## Superkiller complex protein 3 (SKIC3), Bos taurus [A0A3Q1M8Y4]

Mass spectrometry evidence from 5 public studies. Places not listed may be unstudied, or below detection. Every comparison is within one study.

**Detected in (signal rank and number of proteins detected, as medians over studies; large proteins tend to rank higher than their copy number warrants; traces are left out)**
• arcuate nucleus [no. 410 of 4300 (1 study)]
• granulosa cells [no. 1300 of 4100 (1 study)]
• kidney [no. 1500 of 5200 (1 study)]
• rumen epithelium [no. 1800 of 3000 (1 study)]
• myoblasts [no. 2200 of 4800 (1 study)]